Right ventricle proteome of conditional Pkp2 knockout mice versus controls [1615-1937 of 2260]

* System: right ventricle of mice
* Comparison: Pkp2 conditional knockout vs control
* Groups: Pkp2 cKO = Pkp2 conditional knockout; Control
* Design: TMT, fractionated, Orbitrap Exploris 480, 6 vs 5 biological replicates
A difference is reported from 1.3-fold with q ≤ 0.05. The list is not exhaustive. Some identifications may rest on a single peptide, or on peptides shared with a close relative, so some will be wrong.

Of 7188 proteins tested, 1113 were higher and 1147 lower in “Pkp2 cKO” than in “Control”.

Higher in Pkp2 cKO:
symbol	description	fold
Naaa	N-acylethanolamine-hydrolyzing acid amidase	1.4-fold
Fkbp5	Peptidyl-prolyl cis-trans isomerase FKBP5	1.4-fold
Ist1	IST1 homolog	1.4-fold
Psmb9	Proteasome subunit beta type-9	1.4-fold
Fgd3	FYVE, RhoGEF and PH domain-containing protein 3	1.4-fold
Flnc	Filamin-C	1.4-fold
Snx4	Sorting nexin-4	1.4-fold
Sri	Sorcin	1.4-fold
Angptl2	Angiopoietin-related protein 2	1.4-fold
Keap1	Kelch-like ECH-associated protein 1	1.4-fold
Flnb	Filamin-B	1.4-fold
Unk	RING finger protein unkempt homolog	1.4-fold
Lpxn	Leupaxin	1.4-fold
Aprt	Adenine phosphoribosyltransferase	1.4-fold
Aip	AH receptor-interacting protein	1.4-fold
Vwa5a	von Willebrand factor A domain-containing protein 5A	1.4-fold
Dpp9	Dipeptidyl peptidase 9	1.4-fold
Ppp1r9b	Neurabin-2	1.4-fold
Lrch3	DISP complex protein LRCH3	1.4-fold
Phf11	PHD finger protein 11	1.4-fold
Samhd1	Deoxynucleoside triphosphate triphosphohydrolase SAMHD1	1.4-fold
Sema4a	Semaphorin-4A	1.4-fold
Rpl10a	Large ribosomal subunit protein uL1	1.4-fold
Gns	N-acetylglucosamine-6-sulfatase	1.4-fold
Fbln1	Fibulin-1	1.4-fold
Tcea1	Transcription elongation factor A protein 1	1.4-fold
Hnrnph2	Heterogeneous nuclear ribonucleoprotein H2	1.4-fold
Atxn10	Ataxin-10	1.4-fold
Copz1	Coatomer subunit zeta-1	1.4-fold
Zc3h13	Zinc finger CCCH domain-containing protein 13	1.4-fold
Tmed9	Transmembrane emp24 domain-containing protein 9	1.4-fold
Eef1g	Elongation factor 1-gamma	1.4-fold
Fam107b	Protein FAM107B	1.4-fold
Tmed2	Transmembrane emp24 domain-containing protein 2	1.4-fold
Blmh	Bleomycin hydrolase	1.4-fold
Dlgap5	Disks large-associated protein 5	1.4-fold
Ctsa	Lysosomal protective protein	1.4-fold
Washc2	WASH complex subunit 2	1.4-fold
Aldh16a1	Aldehyde dehydrogenase family 16 member A1	1.4-fold
Iqgap2	Ras GTPase-activating-like protein IQGAP2	1.4-fold
Septin6	Septin-6	1.4-fold
Dpp7	Dipeptidyl peptidase 2	1.4-fold
Gpx1	Glutathione peroxidase 1	1.4-fold
Pyhin1	Pyrin and HIN domain-containing protein 1	1.4-fold
Pcdhb6	Protocadherin beta-6	1.4-fold
Ptk7	Inactive tyrosine-protein kinase 7	1.4-fold
Vwf	von Willebrand factor	1.4-fold
Dpysl3	Dihydropyrimidinase-related protein 3	1.4-fold
Pgrmc1	Membrane-associated progesterone receptor component 1	1.4-fold
Thumpd3	tRNA (guanine(6)-N(2))-methyltransferase THUMP3	1.4-fold
Pycard	Apoptosis-associated speck-like protein containing a CARD	1.4-fold
Polr2j	DNA-directed RNA polymerase II subunit RPB11	1.4-fold
Tbc1d10b	TBC1 domain family member 10B	1.4-fold
Ada	Adenosine deaminase	1.4-fold
Lsm4	U6 snRNA-associated Sm-like protein LSm4	1.4-fold
Bgn	Biglycan	1.4-fold
Pip4p2	Type 2 phosphatidylinositol 4,5-bisphosphate 4-phosphatase	1.4-fold
Atxn3	Ataxin-3	1.4-fold
Itgb3	Integrin beta-3	1.4-fold
Pltp	Phospholipid transfer protein	1.4-fold
Sfxn2	Sideroflexin-2	1.4-fold
Ubash3b	Ubiquitin-associated and SH3 domain-containing protein B	1.4-fold
Luc7l3	Luc7-like protein 3	1.4-fold
Srrm1	Serine/arginine repetitive matrix protein 1	1.4-fold
Stambp	STAM-binding protein	1.4-fold
Med1	Mediator of RNA polymerase II transcription subunit 1	1.4-fold
Cacybp	Calcyclin-binding protein	1.4-fold
Twf2	Twinfilin-2	1.4-fold
Dnajc8	DnaJ homolog subfamily C member 8	1.4-fold
Mta2	Metastasis-associated protein MTA2	1.4-fold
Serpina10	Protein Z-dependent protease inhibitor	1.4-fold
Ipo11	Importin-11	1.4-fold
Rpl27	Large ribosomal subunit protein eL27	1.4-fold
C1ra	Complement C1r-A subcomponent	1.4-fold
Ggcx	Vitamin K-dependent gamma-carboxylase	1.4-fold
Vps4b	Vacuolar protein sorting-associated protein 4B	1.4-fold
Lrpap1	Alpha-2-macroglobulin receptor-associated protein	1.4-fold
Csf2ra	Granulocyte-macrophage colony-stimulating factor receptor subunit alpha	1.4-fold
Golm1	Golgi membrane protein 1	1.4-fold
Pak1	Serine/threonine-protein kinase PAK 1	1.4-fold
Hm13	Signal peptide peptidase	1.4-fold
Snd1	Staphylococcal nuclease domain-containing protein 1	1.4-fold
Itm2b	Integral membrane protein 2B	1.4-fold
Q9D937	Uncharacterized protein C11orf98 homolog	1.4-fold
Slc25a24	Mitochondrial adenyl nucleotide antiporter SLC25A24	1.4-fold
Dock8	Dedicator of cytokinesis protein 8	1.4-fold
Icam1	Intercellular adhesion molecule 1	1.4-fold
Srsf3	Serine/arginine-rich splicing factor 3	1.4-fold
Ccnh	Cyclin-H	1.4-fold
Galnt16	Polypeptide N-acetylgalactosaminyltransferase 16	1.4-fold
Hk3	Hexokinase-3	1.4-fold
Svil	Supervillin	1.4-fold
Tra2b	Transformer-2 protein homolog beta	1.4-fold
Fdps	Farnesyl pyrophosphate synthase	1.4-fold
Slc1a5	Neutral amino acid transporter B(0)	1.4-fold
Dnttip2	Deoxynucleotidyltransferase terminal-interacting protein 2	1.4-fold
Enpp1	Ectonucleotide pyrophosphatase/phosphodiesterase family member 1	1.4-fold
Slc16a3	Monocarboxylate transporter 4	1.4-fold
Igsf6	Immunoglobulin superfamily member 6	1.4-fold
Btf3	Transcription factor BTF3	1.4-fold
Fam114a1	Protein Noxp20	1.4-fold
Cnpy3	Protein canopy homolog 3	1.4-fold
Rpl21	Large ribosomal subunit protein eL21	1.4-fold
Cope	Coatomer subunit epsilon	1.4-fold
Esyt1	Extended synaptotagmin-1	1.4-fold
Actn4	Alpha-actinin-4	1.4-fold
Abitram	Protein Abitram	1.4-fold
Filip1l	Filamin A-interacting protein 1-like	1.4-fold
B3glct	Beta-1,3-glucosyltransferase	1.4-fold
Tmed10	Transmembrane emp24 domain-containing protein 10	1.4-fold
Rassf2	Ras association domain-containing protein 2	1.4-fold
C9	Complement component C9	1.4-fold
Jmjd6	Bifunctional arginine demethylase and lysyl-hydroxylase JMJD6	1.4-fold
Rpl24	Large ribosomal subunit protein eL24	1.4-fold
Ywhah	14-3-3 protein eta	1.4-fold
Mapre1	Microtubule-associated protein RP/EB family member 1	1.4-fold
Loxl1	Lysyl oxidase homolog 1	1.4-fold
Sae1	SUMO-activating enzyme subunit 1	1.4-fold
Hat1	Histone acetyltransferase type B catalytic subunit	1.4-fold
Rnf213	E3 ubiquitin-protein ligase RNF213	1.4-fold
Slc39a10	Zinc transporter ZIP10	1.4-fold
Rbmx	RNA-binding motif protein, X chromosome	1.4-fold
Ctsl	Procathepsin L	1.4-fold
Zmpste24	CAAX prenyl protease 1 homolog	1.4-fold
Pid1	PTB-containing, cubilin and LRP1-interacting protein	1.4-fold
Gins4	DNA replication complex GINS protein SLD5	1.4-fold
Ace	Angiotensin-converting enzyme	1.3-fold
Ttr	Transthyretin	1.3-fold
Map1b	Microtubule-associated protein 1B	1.3-fold
Srsf9	Serine/arginine-rich splicing factor 9	1.3-fold
Uap1l1	UDP-N-acetylhexosamine pyrophosphorylase-like protein 1	1.3-fold
Rpl14	Large ribosomal subunit protein eL14	1.3-fold
Gba2	Non-lysosomal glucosylceramidase	1.3-fold
Arl2bp	ADP-ribosylation factor-like protein 2-binding protein	1.3-fold
Tmem214	Transmembrane protein 214	1.3-fold
Snx3	Sorting nexin-3	1.3-fold
Micu1	Calcium uptake protein 1, mitochondrial	1.3-fold
Ltbp4	Latent-transforming growth factor beta-binding protein 4	1.3-fold
Lbr	Delta(14)-sterol reductase LBR	1.3-fold
Caprin1	Caprin-1	1.3-fold
Pcif1	mRNA (2'-O-methyladenosine-N(6)-)-methyltransferase	1.3-fold
Stxbp2	Syntaxin-binding protein 2	1.3-fold
Khsrp	Far upstream element-binding protein 2	1.3-fold
Phrf1	PHD and RING finger domain-containing protein 1	1.3-fold
Snw1	SNW domain-containing protein 1	1.3-fold
Capza2	F-actin-capping protein subunit alpha-2	1.3-fold
Grk2	Beta-adrenergic receptor kinase 1	1.3-fold
Sephs1	Selenide, water dikinase 1	1.3-fold
Lcp2	Lymphocyte cytosolic protein 2	1.3-fold
Pdrg1	p53 and DNA damage-regulated protein 1	1.3-fold
Swap70	Switch-associated protein 70	1.3-fold
Sec31a	Protein transport protein Sec31A	1.3-fold
Wiz	Protein Wiz	1.3-fold
Vrk2	Serine/threonine-protein kinase VRK2	1.3-fold
Calm3	Calmodulin-3	1.3-fold
Smarcc2	SWI/SNF complex subunit SMARCC2	1.3-fold
Gpx8	Probable glutathione peroxidase 8	1.3-fold
Ankfy1	Rabankyrin-5	1.3-fold
B2m	Beta-2-microglobulin	1.3-fold
Dock2	Dedicator of cytokinesis protein 2	1.3-fold
Fgd1	FYVE, RhoGEF and PH domain-containing protein 1	1.3-fold

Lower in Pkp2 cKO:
gene	name	fold
Esrra	Steroid hormone receptor ERR1	1.4-fold
Plin4	Perilipin-4	1.4-fold
Fdx2	Ferredoxin-2, mitochondrial	1.4-fold
Synj2bp	Synaptojanin-2-binding protein	1.4-fold
Dbh	Dopamine beta-hydroxylase	1.4-fold
Hdhd2	Haloacid dehalogenase-like hydrolase domain-containing protein 2	1.4-fold
Rabggta	Geranylgeranyl transferase type-2 subunit alpha	1.4-fold
Gbe1	1,4-alpha-glucan-branching enzyme	1.4-fold
Rnf123	E3 ubiquitin-protein ligase RNF123	1.4-fold
Abca7	ATP-binding cassette sub-family A member 7	1.4-fold
Abat	4-aminobutyrate aminotransferase, mitochondrial	1.4-fold
Rab12	Ras-related protein Rab-12	1.4-fold
Tbrg4	FAST kinase domain-containing protein 4	1.4-fold
Alox12	Polyunsaturated fatty acid lipoxygenase ALOX12	1.4-fold
Faf1	FAS-associated factor 1	1.4-fold
Mrpl57	Large ribosomal subunit protein mL63	1.4-fold
Ogdh	2-oxoglutarate dehydrogenase complex component E1	1.4-fold
Nudt12	NAD-capped RNA hydrolase NUDT12	1.4-fold
Snta1	Alpha-1-syntrophin	1.4-fold
Nudt13	NAD(P)H pyrophosphatase NUDT13, mitochondrial	1.4-fold
Cisd1	CDGSH iron-sulfur domain-containing protein 1	1.4-fold
Dnm1l	Dynamin-1-like protein	1.4-fold
Trim72	Tripartite motif-containing protein 72	1.4-fold
Suox	Sulfite oxidase, mitochondrial	1.4-fold
Ndufaf1	Complex I intermediate-associated protein 30, mitochondrial	1.4-fold
Lgmn	Legumain	1.4-fold
Phb2	Prohibitin-2	1.4-fold
Prdx6	Peroxiredoxin-6	1.4-fold
Mgll	Monoglyceride lipase	1.4-fold
Tcp11l2	T-complex protein 11-like protein 2	1.4-fold
Fbxw5	F-box/WD repeat-containing protein 5	1.4-fold
Timm9	Mitochondrial import inner membrane translocase subunit Tim9	1.4-fold
Atp1a2	Sodium/potassium-transporting ATPase subunit alpha-2	1.4-fold
Cyth1	Cytohesin-1	1.4-fold
Eif4e3	Eukaryotic translation initiation factor 4E type 3	1.4-fold
Nudt2	Bis(5'-nucleosyl)-tetraphosphatase [asymmetrical]	1.4-fold
D8Ertd738e	Leydig cell tumor 10 kDa protein homolog	1.4-fold
Dhrs7b	Dehydrogenase/reductase SDR family member 7B	1.4-fold
Sephs2	Selenide, water dikinase 2	1.4-fold
Msrb3	Methionine-R-sulfoxide reductase B3, mitochondrial	1.4-fold
Hsd11b1	11-beta-hydroxysteroid dehydrogenase 1	1.4-fold
Mrps14	Small ribosomal subunit protein uS14m	1.4-fold
Cyp4b1	Cytochrome P450 4B1	1.4-fold
Mrps2	Small ribosomal subunit protein uS2m	1.4-fold
Timm10	Mitochondrial import inner membrane translocase subunit Tim10	1.4-fold
Speg	Striated muscle-specific serine/threonine-protein kinase	1.4-fold
Impa2	Inositol monophosphatase 2	1.4-fold
Abcb10	ATP-binding cassette sub-family B member 10, mitochondrial	1.4-fold
Acp1	Low molecular weight phosphotyrosine protein phosphatase	1.4-fold
Lyplal1	Lysophospholipase-like protein 1	1.4-fold
Mfn2	Mitofusin-2	1.4-fold
Bola1	BolA-like protein 1	1.4-fold
Pkp4	Plakophilin-4	1.4-fold
Thnsl1	Threonine synthase-like 1	1.4-fold
Sdhaf2	Succinate dehydrogenase assembly factor 2, mitochondrial	1.4-fold
Nt5dc3	5'-nucleotidase domain-containing protein 3	1.4-fold
Emilin2	EMILIN-2	1.4-fold
Atp5mg	ATP synthase F(0) complex subunit g, mitochondrial	1.4-fold
Mrps6	Small ribosomal subunit protein bS6m	1.4-fold
Myo18a	Unconventional myosin-XVIIIa	1.4-fold
Tomm22	Mitochondrial import receptor subunit TOM22 homolog	1.4-fold
Rgn	Regucalcin	1.4-fold
Pgls	6-phosphogluconolactonase	1.4-fold
Adcy5	Adenylate cyclase type 5	1.4-fold
Fgd4	FYVE, RhoGEF and PH domain-containing protein 4	1.4-fold
Acp6	Lysophosphatidic acid phosphatase type 6	1.4-fold
Jmy	Junction-mediating and -regulatory protein	1.4-fold
Akr1b7	Aldo-keto reductase family 1 member B7	1.4-fold
Ppif	Peptidyl-prolyl cis-trans isomerase F, mitochondrial	1.4-fold
Tgm2	Protein-glutamine gamma-glutamyltransferase 2	1.4-fold
Gatb	Glutamyl-tRNA(Gln) amidotransferase subunit B, mitochondrial	1.4-fold
Tapt1	Transmembrane anterior posterior transformation protein 1	1.4-fold
Dars2	Aspartate--tRNA ligase, mitochondrial	1.4-fold
Plxnb1	Plexin-B1	1.4-fold
Mrps15	Small ribosomal subunit protein uS15m	1.4-fold
Plaat3	Phospholipase A and acyltransferase 3	1.4-fold
Dmd	Dystrophin	1.4-fold
Cpox	Oxygen-dependent coproporphyrinogen-III oxidase, mitochondrial	1.4-fold
Pard3	Partitioning defective 3 homolog	1.4-fold
Gpi	Glucose-6-phosphate isomerase	1.4-fold
Hscb	Iron-sulfur cluster co-chaperone protein HscB	1.4-fold
Agpat3	1-acyl-sn-glycerol-3-phosphate acyltransferase gamma	1.4-fold
Ube2i	SUMO-conjugating enzyme UBC9	1.4-fold
Dhrsx	Polyprenol dehydrogenase	1.4-fold
Mtm1	Myotubularin	1.4-fold
Hsd17b7	3-keto-steroid reductase/17-beta-hydroxysteroid dehydrogenase 7	1.4-fold
Q9CWB7	Glutaredoxin-like protein C5orf63 homolog	1.4-fold
Oxld1	Oxidoreductase-like domain-containing protein 1	1.4-fold
Tdrp	Testis development-related protein	1.4-fold
Tsr2	Pre-rRNA-processing protein TSR2 homolog	1.4-fold
Pex3	Peroxisomal biogenesis factor 3	1.4-fold
Jup	Junction plakoglobin	1.4-fold
Naxe	NAD(P)H-hydrate epimerase	1.4-fold
Fars2	Phenylalanine--tRNA ligase, mitochondrial	1.4-fold
Aldh2	Aldehyde dehydrogenase, mitochondrial	1.4-fold
Pla2g6	85/88 kDa calcium-independent phospholipase A2	1.4-fold
Map2k6	Dual specificity mitogen-activated protein kinase kinase 6	1.4-fold
Mtx1	Metaxin-1	1.4-fold
Nkiras2	NF-kappa-B inhibitor-interacting Ras-like protein 2	1.4-fold
Gfm1	Elongation factor G, mitochondrial	1.4-fold
Fam210a	Protein FAM210A	1.4-fold
Papln	Papilin	1.4-fold
Fkbp3	Peptidyl-prolyl cis-trans isomerase FKBP3	1.4-fold
Txnrd2	Thioredoxin reductase 2, mitochondrial	1.4-fold
Lmtk2	Serine/threonine-protein kinase LMTK2	1.4-fold
Bcs1l	Mitochondrial chaperone BCS1	1.4-fold
Oxa1l	Mitochondrial inner membrane protein OXA1L	1.4-fold
Aqp1	Aquaporin-1	1.4-fold
Rchy1	RING finger and CHY zinc finger domain-containing protein 1	1.4-fold
Mrpl44	Large ribosomal subunit protein mL44	1.4-fold
Abcb7	Iron-sulfur clusters transporter ABCB7, mitochondrial	1.4-fold
Mrpl2	Large ribosomal subunit protein uL2m	1.4-fold
Chmp4c	Charged multivesicular body protein 4c	1.4-fold
Qrsl1	Glutamyl-tRNA(Gln) amidotransferase subunit A, mitochondrial	1.4-fold
Tpi1	Triosephosphate isomerase	1.4-fold
Cacna2d1	Voltage-dependent calcium channel subunit alpha-2/delta-1	1.4-fold
Aasdhppt	L-aminoadipate-semialdehyde dehydrogenase-phosphopantetheinyl transferase	1.4-fold
Timm50	Mitochondrial import inner membrane translocase subunit TIM50	1.4-fold
Mrps21	Small ribosomal subunit protein bS21m	1.4-fold
Tsfm	Elongation factor Ts, mitochondrial	1.4-fold
Mrpl39	Large ribosomal subunit protein mL39	1.4-fold
Mtus1	Microtubule-associated tumor suppressor 1 homolog	1.4-fold
Tars3	Threonine--tRNA ligase 2, cytoplasmic	1.4-fold
Isca2	Iron-sulfur cluster assembly 2 homolog, mitochondrial	1.4-fold
Mrps33	Small ribosomal subunit protein mS33	1.4-fold
Ctsf	Cathepsin F	1.4-fold
Sat2	Thialysine N-epsilon-acetyltransferase	1.4-fold
Phb1	Prohibitin 1	1.4-fold
Pank4	4'-phosphopantetheine phosphatase	1.4-fold
Spg11	Spatacsin	1.4-fold
Grin2d	Glutamate receptor ionotropic, NMDA 2D	1.4-fold
Tab1	TGF-beta-activated kinase 1 and MAP3K7-binding protein 1	1.4-fold
Nenf	Neudesin	1.4-fold
Gpat3	Glycerol-3-phosphate acyltransferase 3	1.4-fold
Carns1	Carnosine synthase 1	1.4-fold
Clpx	ATP-dependent clpX-like chaperone, mitochondrial	1.4-fold
Fyco1	FYVE and coiled-coil domain-containing protein 1	1.4-fold
Dctn4	Dynactin subunit 4	1.4-fold
Fah	Fumarylacetoacetase	1.4-fold
Mrpl35	Large ribosomal subunit protein bL35m	1.4-fold
Mrps26	Small ribosomal subunit protein mS26	1.4-fold
Phf24	PHD finger protein 24	1.4-fold
Mrps10	Small ribosomal subunit protein uS10m	1.4-fold
Park7	Parkinson disease protein 7 homolog	1.4-fold
Adcy6	Adenylate cyclase type 6	1.4-fold
Art3	Ecto-ADP-ribosyltransferase 3	1.4-fold
Fbxo40	F-box only protein 40	1.4-fold
Zfand1	AN1-type zinc finger protein 1	1.4-fold
Flad1	FAD synthase	1.4-fold
Cobll1	Cordon-bleu protein-like 1	1.4-fold
Hint3	Adenosine 5'-monophosphoramidase HINT3	1.4-fold
Xrcc6	X-ray repair cross-complementing protein 6	1.4-fold
Yars2	Tyrosine--tRNA ligase, mitochondrial	1.4-fold
Pcmt1	Protein-L-isoaspartate(D-aspartate) O-methyltransferase	1.4-fold
Haus1	HAUS augmin-like complex subunit 1	1.4-fold
Sparcl1	SPARC-like protein 1	1.4-fold
Nol3	Nucleolar protein 3	1.4-fold
Ppp2r5b	Serine/threonine-protein phosphatase 2A 56 kDa regulatory subunit beta isoform	1.4-fold
Mybpc3	Myosin-binding protein C, cardiac-type	1.4-fold
Sdsl	Serine dehydratase-like	1.4-fold
Reep5	Receptor expression-enhancing protein 5	1.4-fold
Mast2	Microtubule-associated serine/threonine-protein kinase 2	1.4-fold